Saccharomyces cerevisiae Regulator of V-ATPase in vacuolar membrane protein 1 (RAV1)

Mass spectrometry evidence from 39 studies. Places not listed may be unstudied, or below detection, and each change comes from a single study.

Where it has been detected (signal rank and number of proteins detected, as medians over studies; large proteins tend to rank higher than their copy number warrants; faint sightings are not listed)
* cultured cells; no. 2100 of 3800 (31 studies, middle half 1400 to 2400)

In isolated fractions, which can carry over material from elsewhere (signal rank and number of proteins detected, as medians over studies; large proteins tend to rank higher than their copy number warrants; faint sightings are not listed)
* cultured cells, vacuoles; no. 180 of 1200 (2 studies)

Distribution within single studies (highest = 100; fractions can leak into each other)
* fractions of cultured cells: carbonate-washed membranes 100, crude membranes 99, whole 65, ER membranes, Rtn1 immunoisolation 54

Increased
* tunicamycin (4 h) vs untreated, in wild-type Saccharomyces cerevisiae cells grown in SCD medium: 2.5-fold (n=4)
* tunicamycin (4 h) vs untreated, in rpn4 deletion cells, in wild-type Saccharomyces cerevisiae cells grown in SCD medium: 1.8-fold (n=4)
* Zeocin vs untreated, in wild-type cells, in chromatin fraction of alpha-factor G1-arrested Saccharomyces cerevisiae cells: 1.3-fold (n=3)
* 2 h glycerol at 37°C vs glucose, wild type, in Saccharomyces cerevisiae BY4741 cells: 1.7-fold (n=4)
* 8 mM DTT (2 h) vs untreated, in whole-cell homogenate of Saccharomyces cerevisiae (strain SSY122) cells grown in SCD medium: 5.9-fold (n=3)
* 2 ug/ml tunicamycin (3 h) vs untreated, in whole-cell homogenate of Saccharomyces cerevisiae (strain SSY122) cells grown in SCD medium: 4.2-fold (n=3)
* ethanol vs glucose as carbon source, wild type, in Saccharomyces cerevisiae cells: 2.9-fold (n=4)

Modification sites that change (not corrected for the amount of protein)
* S1211 phosphorylation (P47104): 8 days of starvation vs exponential growth, both untreated, in Saccharomyces cerevisiae cells grown in SD medium: 7.9-fold lower (n=3)
* S1211 phosphorylation (P47104): starvation vs exponential growth, in Saccharomyces cerevisiae BY4741 cells: 3.9-fold lower (n=2)
* S1219 phosphorylation (P47104): nitrogen starvation vs exponential growth, wild type, in Saccharomyces cerevisiae wild-type cells grown in synthetic dextrose complete medium: 2.2-fold lower (n=6)
* S1244 phosphorylation (P47104): 8 days of starvation vs exponential growth, both untreated, in Saccharomyces cerevisiae cells grown in SD medium: quantified only in exponential untreated (n=3)
* S1244 and/or S1248 phosphorylation (P47104): starvation vs exponential growth, in Saccharomyces cerevisiae BY4741 cells: 1.9-fold higher (n=2)
* S1252 phosphorylation (P47104): rapamycin for 1 h vs untreated, in npr1 deletion cells, in Saccharomyces cerevisiae cells grown in synthetic dextrose complete medium: 1.5-fold higher (n=3)